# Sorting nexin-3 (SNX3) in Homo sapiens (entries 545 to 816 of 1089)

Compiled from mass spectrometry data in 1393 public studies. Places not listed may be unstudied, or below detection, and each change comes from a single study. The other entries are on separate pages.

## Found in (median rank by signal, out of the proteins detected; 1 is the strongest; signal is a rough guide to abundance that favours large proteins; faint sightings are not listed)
- brain organoids (Homo sapiens with Oropouche virus) | rank 1500 of 5200 (1 study)
- SCaBER cells | rank 1600 of 5400 (1 study)
- Huh-7 Lunet cells | rank 1100 of 2700 (1 study)
- SUIT-2 cells | rank 1000 of 2300 (2 studies, 960 to 1100)
- amnion | rank 980 of 2100 (1 study)
- tumor pericytes | rank 1600 of 5600 (1 study)
- HPDE cells | rank 1100 of 2500 (1 study)
- metastatic tumor | rank 980 of 2100 (1 study)
- liver | rank 1500 of 4700 (19 studies, middle half 1200 to 1600)
- 293T cells (Homo sapiens with Severe acute respiratory syndrome coronavirus 2) | rank 1900 of 7600 (1 study)
- SU.86.86 cells | rank 1900 of 7900 (1 study)
- SW480 and SW620 cells | rank 1300 of 3700 (1 study)
- HMy2.C1R cells | rank 1900 of 7700 (1 study)
- skeletal muscle myotubes | rank 1300 of 3600 (1 study)
- occipital artery | rank 1400 of 4200 (1 study)
- OCI cells | rank 1200 of 2900 (1 study)
- bladder cancer cell lines | rank 1500 of 4900 (1 study)
- nasal epithelium ALI culture | rank 1400 of 4300 (1 study)
- coronary artery endothelial cells | rank 1200 of 3100 (3 studies, 780 to 1200)
- glioma stem cells | rank 2000 of 8500 (2 studies, 1300 to 2700)
- NCI-H1650 cells | rank 1300 of 3300 (1 study)
- nasal epithelium ALI culture (Homo sapiens with Severe acute respiratory syndrome coronavirus 2) | rank 1400 of 4300 (1 study)
- Ewing sarcoma xenograft tumors (Homo sapiens with Mus musculus) | rank 1600 of 5600 (1 study)
- kidney organoids | rank 1400 of 3800 (2 studies, 1300 to 1400)
- KM12L4a cells | rank 1600 of 5600 (1 study)
- exocrine pancreas parenchyma | rank 1100 of 2500 (1 study)
- HaCaT cells (Homo sapiens with Human alphaherpesvirus 1) | rank 1700 of 5800 (1 study)
- heart left ventricle | rank 1400 of 4300 (4 studies, 850 to 2300)
- T-ALL cells | rank 1900 of 7500 (1 study)
- HPB-ALL cells | rank 1300 of 3200 (1 study)
- lung airway cells | rank 860 of 1500 (1 study)
- HSB-2 cells | rank 1300 of 3300 (1 study)
- regulatory T cells | rank 1200 of 3100 (1 study)
- Huh7 cells (Homo sapiens with Severe acute respiratory syndrome coronavirus 2) | rank 1700 of 5900 (2 studies, 1000 to 2400)
- HepG2 cells | rank 1800 of 6200 (19 studies, middle half 1300 to 2300)
- HGEK-16 gingival keratinocytes | rank 1200 of 3100 (1 study)
- jejunal mucosa | rank 1800 of 6400 (1 study)
- duodenum | rank 820 of 1300 (2 studies, 710 to 940)
- mammary epithelial and breast cancer cell lines | rank 1500 of 4300 (1 study)
- trophectoderm stem cells | rank 1200 of 3000 (1 study)
- iPSC-derived endothelial cells | rank 1900 of 6700 (1 study)
- Huh7 cells (Homo sapiens with MERS coronavirus) | rank 1900 of 6900 (1 study)
- placenta barrier model | rank 1900 of 7000 (1 study)
- HGEK-16 gingival keratinocytes (Homo sapiens with Aggregatibacter actinomycetemcomitans) | rank 1300 of 3300 (1 study)
- colon organoids | rank 2000 of 7500 (1 study)
- LS180 cells | rank 2400 of 11000 (1 study)
- PSN1 cells | rank 2200 of 8900 (1 study)
- KYSE-270 cells | rank 2100 of 8300 (1 study)
- GP2d cells | rank 1800 of 6200 (1 study)
- conventional CD4+ T cells | rank 1300 of 3000 (1 study)
- CD4+CCR6+ T cells | rank 1600 of 5000 (1 study)
- SD-1 cells | rank 1700 of 5700 (1 study)
- medulla oblongata | rank 1200 of 2900 (1 study)
- astrocytes (Homo sapiens with Severe acute respiratory syndrome coronavirus 2) | rank 1700 of 5600 (1 study)
- 293T cells | rank 1700 of 5400 (2 studies, 1500 to 1900)
- anus | rank 1200 of 2600 (1 study)
- blood platelets | rank 1200 of 2600 (4 studies, 520 to 2300)
- K029A cells | rank 1900 of 6600 (1 study)
- esophageal epithelium | rank 1200 of 2500 (1 study)
- breast cell lines | rank 1100 of 2300 (1 study)
- urothelial tumor cells | rank 1400 of 3700 (1 study)
- urothelial tumoroids | rank 1400 of 3800 (1 study)
- diffuse intrinsic pontine glioma cells | rank 1300 of 3300 (1 study)
- NT2 cells | rank 1800 of 6100 (2 studies, 1400 to 2300)
- acute myeloid leukemia cells | rank 1500 of 4300 (1 study)
- SNU-423 cells | rank 1900 of 6600 (1 study)
- HEK293A cells | rank 1600 of 4400 (1 study)
- pancreatic stellate cells | rank 1200 of 2800 (2 studies, 710 to 1800)
- amygdala | rank 980 of 1700 (1 study)
- SUP-T1 cells | rank 1200 of 2700 (2 studies, 1100 to 1300)
- NB1 cells | rank 2200 of 8300 (2 studies, 1100 to 3200)
- CD3+ T cells | rank 1300 of 3100 (1 study)
- CD8+ CAR-T cells | rank 1900 of 6400 (1 study)
- C-33 A cells | rank 880 of 1400 (1 study)
- HLE-B3 cells | rank 1600 of 4600 (1 study)
- intermediate monocytes | rank 1500 of 4100 (1 study)
- H4 cells | rank 1700 of 5100 (1 study)
- thrombus | rank 1200 of 2300 (1 study)
- pancreatic stroma | rank 1100 of 2000 (1 study)
- U2OS cells | rank 1700 of 5200 (18 studies, middle half 1100 to 2700)
- oral squamous cell carcinoma tissue | rank 990 of 1700 (1 study)
- SK-N-SH cells | rank 1400 of 3300 (1 study)
- SU-DIPGXIII cells | rank 1200 of 2600 (1 study)
- SK-N-SH cells (Homo sapiens with West Nile virus) | rank 1400 of 3200 (1 study)
- SK-N-SH cells (Homo sapiens with Japanese encephalitis virus) | rank 1400 of 3200 (1 study)
- cerebellum | rank 1500 of 3700 (5 studies, 970 to 1900)
- menstrual blood-derived mesenchymal stem cells | rank 860 of 1300 (1 study)
- proximal tubular epithelial cells | rank 1900 of 6400 (1 study)
- tear fluid | rank 1400 of 3100 (3 studies, 1300 to 1700)
- Huh7 cells (Homo sapiens with Zika virus) | rank 1000 of 1800 (1 study)
- NIH:OVCAR-3 cells | rank 1700 of 4900 (1 study)
- A375R cells | rank 1800 of 5600 (1 study)
- intestine | rank 1200 of 2400 (2 studies, 940 to 1400)
- mural thrombus | rank 1000 of 1700 (1 study)
- MCF7-TR cells | rank 1400 of 3100 (1 study)
- cortical organoids | rank 1700 of 4900 (3 studies, 620 to 2400)
- nasal secretions | rank 920 of 1400 (1 study)
- uterine fluid | rank 1200 of 2400 (1 study)
- skin mast cells | rank 1300 of 2900 (1 study)
- iPSC-derived retinal pigment epithelium | rank 2200 of 7600 (1 study)
- Patu-T cells | rank 1300 of 2800 (1 study)
- hepatocyte spheroids | rank 1400 of 3200 (3 studies, 1400 to 1500)
- A-498 cells | rank 1800 of 5300 (2 studies, 960 to 2700)
- OCI-Ly1 cells | rank 2200 of 7900 (1 study)
- MOLT-4 cells | rank 1900 of 5600 (2 studies, 1600 to 2100)
- right ventricle myocardium | rank 1300 of 2600 (1 study)
- mammary xenograft tumor (Homo sapiens with Mus musculus) | rank 2300 of 8100 (1 study)
- RMG-1 cells | rank 1300 of 2500 (1 study)
- bile duct | rank 1300 of 2800 (2 studies, 530 to 2100)
- pancreatic islets | rank 1700 of 4700 (3 studies, 1100 to 2500)
- PEER cells | rank 1500 of 3400 (1 study)
- stem cell-derived cardiomyocyte aggregates | rank 1600 of 4000 (1 study)
- myotubes | rank 1300 of 2500 (3 studies, 1000 to 1300)
- myocardium | rank 1300 of 2800 (1 study)
- astrocytes (Homo sapiens with Human immunodeficiency virus 1 with Severe acute respiratory syndrome coronavirus 2) | rank 1900 of 5600 (1 study)
- A549 cells (Homo sapiens with Severe acute respiratory syndrome coronavirus 2) | rank 1600 of 4100 (4 studies, 1300 to 2200)
- MDA-MB-435 cells | rank 1100 of 2000 (1 study)
- T cells | rank 1600 of 3900 (6 studies, 850 to 2300)
- HFFF-TERT fibroblasts (Homo sapiens with Human betaherpesvirus 5) | rank 2100 of 7000 (2 studies, 2100 to 2200)
- fibroblasts (Homo sapiens with Human betaherpesvirus 5) | rank 2100 of 6900 (1 study)
- NT2-D1 cells | rank 1800 of 4800 (1 study)
- U1 cells (Homo sapiens with Human immunodeficiency virus 1) | rank 2100 of 6400 (1 study)
- Huh7 cells (Homo sapiens with SARS coronavirus) | rank 2100 of 6500 (1 study)
- lymph node | rank 1200 of 2000 (1 study)
- HepaRG cells | rank 1200 of 2200 (3 studies)
- testis | rank 1600 of 3900 (2 studies, 1300 to 1900)
- granulosa cells | rank 1600 of 4000 (4 studies, 1300 to 2700)
- left atrial appendage | rank 1200 of 2200 (1 study)
- B cells | rank 1700 of 4400 (2 studies, 1000 to 2400)
- umbilical cord blood | rank 1200 of 2200 (1 study)
- H441 cells | rank 2300 of 7600 (3 studies, 1500 to 2700)
- HPAF-II cells | rank 1600 of 3800 (2 studies, 1500 to 1700)
- iris | rank 1400 of 2800 (1 study)
- pancreatic duct-like organoids | rank 1900 of 5200 (2 studies, 1400 to 2300)
- trigeminal ganglion | rank 1300 of 2300 (1 study)
- gingiva | rank 990 of 1400 (1 study)
- dorsolateral prefrontal cortex | rank 1400 of 2800 (1 study)
- LS174T cells | rank 1800 of 4700 (2 studies, 1300 to 2300)
- ocular surface | rank 1100 of 1600 (1 study)
- OE33 cells | rank 1800 of 4600 (2 studies, 920 to 2700)
- RERF-LC-KJ cells | rank 1500 of 3300 (1 study)
- embryonic stem cells | rank 2200 of 7100 (6 studies, 1200 to 3100)
- NCI-H838 cells | rank 1500 of 3100 (1 study)
- intestinal organoid monolayers (Homo sapiens with microbial community) | rank 2100 of 6300 (1 study)
- H460 cells | rank 1800 of 4800 (2 studies, 1500 to 2200)
- internal thoracic artery endothelial cells | rank 1500 of 3000 (1 study)
- neural stem cell spheroids | rank 1400 of 2600 (1 study)
- frontal lobe | rank 1500 of 3000 (1 study)
- hTERT-BJ-5ta fibroblasts | rank 1300 of 2300 (1 study)
- hTERT RPE-1 cells | rank 2300 of 7100 (3 studies, 1000 to 2600)
- A549 cells (Homo sapiens with Simian adenovirus Y25 with Severe acute respiratory syndrome coronavirus 2) | rank 2100 of 6400 (1 study)
- activated CD4+ T cells | rank 1600 of 3400 (1 study)
- decidua | rank 1200 of 1900 (1 study)
- LM3 cells | rank 2000 of 5300 (1 study)
- Calu-3 cells (Homo sapiens with Severe acute respiratory syndrome coronavirus 2) | rank 2300 of 7400 (4 studies, 760 to 3400)
- KBM-7 cells | rank 2400 of 7500 (1 study)
- OMM2.5 cells | rank 1600 of 3400 (1 study)
- SW1710 cells | rank 1400 of 2500 (1 study)
- CD4+ T cells | rank 2400 of 7700 (2 studies, 1600 to 3200)
- adipose tissue mast cells | rank 1500 of 3000 (1 study)
- colon mucosa | rank 1800 of 4200 (3 studies, 1600 to 1800)
- induced regulatory T cells | rank 1600 of 3500 (1 study)
- paraganglioma | rank 1600 of 3500 (1 study)
- renal proximal tubular epithelial cells | rank 2400 of 7500 (1 study)
- LM2 cells | rank 2400 of 7400 (1 study)
- MCF7 and T47D cells | rank 2400 of 7400 (1 study)
- Flp-In T-REx 293 cells | rank 2500 of 8300 (1 study)
- renal proximal tubular epithelial cells (Homo sapiens with BK polyomavirus) | rank 2400 of 7500 (1 study)
- seminal vesicle | rank 1200 of 1800 (1 study)
- type 2 skeletal muscle fibers | rank 1200 of 1900 (1 study)
- bone marrow plasma cells | rank 2000 of 4900 (2 studies, 1600 to 2300)
- LNCaP-abl cells | rank 1200 of 1900 (1 study)
- VCaP cells | rank 2200 of 6300 (2 studies, 2200 to 2300)
- naive T cells | rank 2100 of 5400 (1 study)
- MEL202 R625G-DEG cells | rank 2500 of 7900 (1 study)
- CaOV3 cells | rank 2000 of 5000 (1 study)
- Huh7 cells (Homo sapiens with Dengue virus) | rank 1200 of 1800 (1 study)
- fibroblasts (Homo sapiens with Murine respirovirus) | rank 2400 of 7300 (1 study)
- type 1 skeletal muscle fibers | rank 1300 of 1900 (1 study)
- colorectal adenoma | rank 2100 of 5200 (2 studies)
- organotypic epidermis | rank 2400 of 6700 (1 study)
- PC-3 and PC-3M cells | rank 1500 of 2600 (1 study)
- AsPC-1 cells | rank 1800 of 4000 (3 studies, 1100 to 2200)
- prostate | rank 1500 of 2500 (3 studies, 800 to 1700)
- CD4+ CAR-T cells | rank 2100 of 5100 (1 study)
- 92-1 cells | rank 1600 of 2900 (1 study)
- iPS cells | rank 1800 of 3800 (4 studies, 1200 to 2600)
- hepatocytes | rank 1800 of 3800 (6 studies, 1300 to 2400)
- SGBS preadipocytes | rank 1500 of 2600 (1 study)
- iPSC-derived podocytes | rank 1700 of 3400 (1 study)
- BxPC-3 cells | rank 1400 of 2400 (1 study)
- SK-N-BE(2) cells (Homo sapiens with Human alphaherpesvirus 3) | rank 2200 of 5600 (1 study)
- oocytes | rank 1300 of 1900 (1 study)
- HMC3 cells | rank 2700 of 8100 (2 studies, 2600 to 2700)
- ovarian clear cell carcinoma cells | rank 2300 of 6100 (1 study)
- WI-38 cells | rank 1500 of 2500 (1 study)
- carotid artery | rank 1400 of 2200 (1 study)
- thyroid | rank 1400 of 2000 (2 studies, 1200 to 1500)
- jejunal enteroids | rank 2500 of 6700 (1 study)
- urothelial cells (Homo sapiens with BK polyomavirus) | rank 2600 of 7500 (1 study)
- UPMM3 cells | rank 1700 of 3200 (1 study)
- MAST109 cells | rank 2800 of 8700 (1 study)
- prostate cancer cells | rank 2800 of 8400 (2 studies, 1200 to 4300)
- HPAC cells | rank 1500 of 2400 (3 studies, 1300 to 3600)
- lymphoblastoid cells | rank 1800 of 3600 (2 studies, 1700 to 1900)
- A673 cells | rank 2400 of 5900 (2 studies, 2200 to 2500)
- HSC-6 cells | rank 1800 of 3200 (1 study)
- mesangial cells | rank 2600 of 6800 (1 study)
- urothelial cells | rank 2700 of 7500 (1 study)
- Mast97 cells | rank 2900 of 8700 (1 study)
- BJ fibroblasts | rank 1600 of 2500 (1 study)
- cancer cell lines | rank 2600 of 6900 (2 studies, 2400 to 2900)
- synovial membrane | rank 2700 of 7000 (1 study)
- A549 cells (Homo sapiens with Human adenovirus C serotype 5) | rank 2400 of 5600 (1 study)
- SiHa cells (Homo sapiens with Human papillomavirus type 16) | rank 2000 of 3900 (1 study)
- craniopharyngioma | rank 1900 of 3600 (1 study)
- pancreatic neuroendocrine neoplasm | rank 2700 of 7000 (1 study)
- embryoid bodies | rank 2800 of 7200 (1 study)
- TIG-3 cells | rank 2700 of 6700 (1 study)
- SF188 cells | rank 1700 of 2800 (1 study)
- JeKo-1 cells | rank 2400 of 5500 (1 study)
- AMO-1 cells | rank 2100 of 3900 (2 studies, 1500 to 2700)
- iPSC-derived neural cells | rank 3000 of 8300 (1 study)
- metastatic pancreatic ductal adenocarcinoma tumor | rank 2800 of 7000 (1 study)
- Hep3B2.1-7 cells | rank 2700 of 6600 (1 study)
- MO3.13 cells | rank 1900 of 3200 (1 study)
- HepAD38 cells | rank 2200 of 4400 (1 study)
- amniotic fluid cells | rank 1700 of 2700 (1 study)
- ileum | rank 2000 of 3500 (1 study)
- Capan-2 cells | rank 1600 of 2400 (3 studies, 1500 to 1800)
- pluripotent stem cell-derived neurons | rank 2200 of 4100 (1 study)
- giant cell tumor of bone cells | rank 2900 of 7000 (1 study)
- memory T cells | rank 2600 of 5500 (1 study)
- WaGa cells (Homo sapiens with Merkel cell polyomavirus) | rank 2200 of 4200 (1 study)
- thymus | rank 1900 of 3100 (1 study)
- SW1990 cells | rank 2900 of 7000 (1 study)
- nasal mucosa | rank 2200 of 4000 (1 study)
- intestinal epithelial cell monolayers | rank 2600 of 5500 (1 study)
- iPSC-derived cardiomyocyte differentiation culture | rank 2300 of 4400 (1 study)
- RH36 cells | rank 2300 of 4300 (1 study)
- A549-hACE2 cells | rank 2900 of 6700 (1 study)
- CuFi-5 cells | rank 2100 of 3700 (1 study)
- osteosarcoma cells | rank 3000 of 7100 (1 study)
- endometrium | rank 2200 of 4000 (1 study)
- CD8+ T cells | rank 1800 of 2600 (1 study)
- UPMM2 cells | rank 1900 of 3000 (1 study)
- EGI-1 cells | rank 2700 of 5800 (1 study)
- iPSC-derived cardioids | rank 2400 of 4600 (1 study)
- HD-MB03 cells | rank 2400 of 4300 (2 studies, 1800 to 2900)
- glioblastoma stem cells | rank 2100 of 3400 (1 study)
- A549-hACE2 cells (Homo sapiens with Severe acute respiratory syndrome coronavirus 2) | rank 3000 of 6700 (1 study)
- UPMD2 cells | rank 2100 of 3200 (1 study)
- enteroids | rank 2900 of 6300 (1 study)
- N/TERT-1 keratinocytes | rank 3100 of 6900 (1 study)
- colorectal cancer organoids | rank 3000 of 6400 (1 study)
- liver spheroids | rank 2900 of 5900 (1 study)
- stem cell-derived cerebral organoids | rank 2800 of 5600 (1 study)
- KCNR cells | rank 3600 of 8700 (1 study)
- ABC-1 cells | rank 2200 of 3300 (1 study)
- retina | rank 2500 of 4100 (2 studies, 1500 to 3500)
- HEK293T cells (Homo sapiens with Severe acute respiratory syndrome coronavirus 2) | rank 2800 of 5200 (1 study)
- 1BR3-hTERT cells | rank 3400 of 7400 (1 study)
- sperm | rank 2800 of 5000 (4 studies, 1900 to 3500)
- SeAx cells | rank 2400 of 3500 (1 study)
- prostate cancer organoids | rank 3400 of 7100 (1 study)
- ERα-CALUX cells | rank 2800 of 4700 (1 study)
- NCI-H1568 cells | rank 3500 of 7200 (1 study)
- iPSC-derived neuronal cells | rank 3600 of 7600 (1 study)
- HCCLM3 cells | rank 3200 of 5800 (1 study)
- NALM-6 cells | rank 4200 of 8100 (1 study)
- THP-1 macrophages (Homo sapiens with Vaccinia virus) | rank 4200 of 7200 (1 study)
- LS1034 cells | rank 4500 of 7900 (1 study)